## DG 16:1_18:0

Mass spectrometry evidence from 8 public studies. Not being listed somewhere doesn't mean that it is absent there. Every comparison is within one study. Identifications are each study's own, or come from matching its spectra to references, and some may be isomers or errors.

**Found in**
liver (Mus musculus); 2 studies
tongue (Homo sapiens); 1 study
MCF-7 cells (Homo sapiens); 1 study
T-47D cells (Homo sapiens); 1 study
A549 cells (Homo sapiens); 1 study
brain (Mesocricetus auratus); 1 study
bone marrow-derived macrophages (Mus musculus); 1 study
liver tumor (Mus musculus); 1 study
white adipose tissue (Myotis lucifugus); 1 study

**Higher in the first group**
TLR2 ligand (48 h) vs untreated, in bone marrow-derived macrophages from male C57BL/6J mice: 3.4x (n=4)
TLR3 ligand (48 h) vs untreated, in bone marrow-derived macrophages from male C57BL/6J mice: 3.2x (n=4)
TLR4 ligand (48 h) vs untreated, in bone marrow-derived macrophages from male C57BL/6J mice: 5.5x (n=4)
TLR7 ligand (48 h) vs untreated, in bone marrow-derived macrophages from male C57BL/6J mice: 8.1x (n=4)
TLR9 ligand (48 h) vs untreated, in bone marrow-derived macrophages from male C57BL/6J mice: 8.9x (n=4)
TLR2 ligand (24 h) vs untreated, in bone marrow-derived macrophages differentiated in culture from C57BL/6J mice: 1.7x (n=4)
TLR7 ligand (24 h) vs untreated, in bone marrow-derived macrophages differentiated in culture from C57BL/6J mice: 3.1x (n=4)
TLR9 ligand (24 h) vs untreated, in bone marrow-derived macrophages differentiated in culture from C57BL/6J mice: 2.7x (n=4)
TLR2 ligand (48 h) vs untreated, in bone marrow-derived macrophages differentiated in culture from C57BL/6J mice: 2.4x (n=4); this study has 3 more such comparisons
TLR2 ligand (48 h) vs untreated, TRIF knockout, in bone marrow-derived macrophages from C57BL/6J mice: 3.4x (n=4)
TLR3 ligand (48 h) vs untreated, TRIF knockout, in bone marrow-derived macrophages from C57BL/6J mice: 3.2x (n=4)
TLR4 ligand (48 h) vs untreated, TRIF knockout, in bone marrow-derived macrophages from C57BL/6J mice: 2.8x (n=3)
TLR2 ligand (48 h) vs untreated, in bone marrow-derived macrophages from C57BL/6J mice: 3.3x (n=4)
TLR4 ligand (48 h) vs untreated, in bone marrow-derived macrophages from C57BL/6J mice: 2.8x (n=4)
TLR7 ligand (48 h) vs untreated, in bone marrow-derived macrophages from C57BL/6J mice: 5.9x (n=4)
TLR9 ligand (48 h) vs untreated, in bone marrow-derived macrophages from C57BL/6J mice: 4.6x (n=4)
TLR4 ligand (48 h) vs untreated, in MyD88 knockout, in bone marrow-derived macrophages from C57BL/6J mice: 1.8x (n=4)
TLR4 ligand vs untreated, in bone marrow-derived macrophages from C57BL/6J mice, wild-type: 3.9x (n=4)
TLR4 ligand plus interferon-gamma vs untreated, in bone marrow-derived macrophages from C57BL/6J mice, wild-type: 2.1x (n=4)
TLR4 ligand vs untreated, in IFNAR knockout cells, in bone marrow-derived macrophages from C57BL/6J mice, IFNAR knockout: 2.7x (n=4)
TLR4 ligand plus interferon-gamma vs untreated, in IFNAR knockout cells, in bone marrow-derived macrophages from C57BL/6J mice, IFNAR knockout: 2.6x (n=4)
chronic 10% CCl4 vs olive oil control, in liver of adult male mice: 1.9x (n=6)

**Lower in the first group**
giredestrant plus palbociclib (7 days) vs DMSO, in human MCF-7 breast cancer cells: 1.6x (n=4)
giredestrant (1 nM, 7 days) vs DMSO, in human T-47D breast cancer cells: 1.5x (n=4)
palbociclib (200 nM, 7 days) vs DMSO, in human T-47D breast cancer cells: 1.6x (n=4)
giredestrant plus palbociclib (7 days) vs DMSO, in human T-47D breast cancer cells: 2.2x (n=4)